== LTC4S Leukotriene C4 synthase, Homo sapiens ==

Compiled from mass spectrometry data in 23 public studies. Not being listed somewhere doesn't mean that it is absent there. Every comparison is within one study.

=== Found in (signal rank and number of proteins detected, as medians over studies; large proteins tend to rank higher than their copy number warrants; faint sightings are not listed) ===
  MV4-11 cells | #1400 of 8100 (2 studies, 220 to 2600)
  thoracic aorta | #1400 of 6800 (1 study)
  vertebra bone marrow | #1400 of 5400 (1 study)
  pelvis | #1700 of 5400 (1 study)
  leukemic stem/progenitor cells | #2300 of 7800 (1 study)
  skull | #1900 of 5100 (1 study)
  vertebra | #2100 of 5700 (1 study)
  lung tumor | #2300 of 6600 (2 studies, 1800 to 2700)
  breast | #2500 of 7300 (1 study)
  ovarian tumor | #3200 of 8900 (1 study)
  meninges | #1900 of 3100 (1 study)
  pelvis bone marrow | #2600 of 5500 (1 study)
  skull bone marrow | #2400 of 4300 (1 study)
  blood neutrophils | #2400 of 4000 (3 studies, 1300 to 3100)
  melanoma | #2700 of 4800 (1 study)
  colorectal adenoma | #3000 of 5200 (2 studies, 2900 to 3100)
  valve interstitial cells | #3900 of 7600 (1 study)
  hepatic stellate cells | #3700 of 6400 (1 study)
  liver metastasis | #4100 of 7000 (1 study)

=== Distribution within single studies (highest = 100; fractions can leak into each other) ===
  Kupffer cells 100, hepatic stellate cells 10

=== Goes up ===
  STIL vs FOXJ1-negative epithelium [laser-microdissected epithelial cells from human fallopian tube lesions and high-grade serous carcinoma]: 1.9x (n=8)
  formalin-fixed paraffin-embedded vs fresh frozen preservation [WHO grade I meningioma tumour tissue from patients]: 1.9x (n=8)

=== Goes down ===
  adrenocortical tumour vs normal adrenal tissue [adrenal gland tissue from children]: 3.9x (n=32)
  triple-negative breast tumor vs matched adjacent non-tumor tissue [surgically resected breast tissue from patients with triple-negative breast cancer]: 1.6x (n=9)
  colon tumour vs non-tumour mucosa [extracellular vesicles isolated from the interstitium of human colon tissue]: 3.9x (n=10)
  invasive carcinoma vs FOXJ1-negative epithelium [laser-microdissected epithelial cells from human fallopian tube lesions and high-grade serous carcinoma]: 3.1x (n=6)
  large cell neuroendocrine carcinoma vs adenocarcinoma [early-stage non-small cell lung cancer tumours]: 1.5x (n=10)

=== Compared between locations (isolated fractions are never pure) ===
  FOXJ1-positive vs FOXJ1-negative epithelium [laser-microdissected epithelial cells from human fallopian tube lesions and high-grade serous carcinoma]: 2.6x lower (n=25)